**Uncharacterized protein (RRAS) in Gallus gallus**

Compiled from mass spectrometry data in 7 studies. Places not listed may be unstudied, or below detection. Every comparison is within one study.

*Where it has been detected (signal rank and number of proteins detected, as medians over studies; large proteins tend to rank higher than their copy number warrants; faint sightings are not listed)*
  bursa of Fabricius (Gallus gallus with Reticuloendotheliosis virus) — rank 850 of 5600 (1 study)
  embryonic fibroblasts — rank 810 of 2300 (1 study)
  chondrogenic micromass culture — rank 1800 of 5900 (1 study)
  brain — rank 2400 of 6300 (1 study)
  midbrain — rank 3100 of 5800 (1 study)
  DT40 cells — rank 2700 of 4100 (1 study)

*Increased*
  day 15 vs day 1 of chondrogenic culture [chondrogenic micromass cultures from chicken embryonic limb bud chondroprogenitor cells]: 2.8x (n=3)
  day 6 vs day 1 of chondrogenic culture [chondrogenic micromass cultures from chicken embryonic limb bud chondroprogenitor cells]: 1.9x (n=3)

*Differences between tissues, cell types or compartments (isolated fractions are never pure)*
  migrasomes (collagen) vs cell body [Gallus gallus embryo cells]: 2.2x higher (n=3)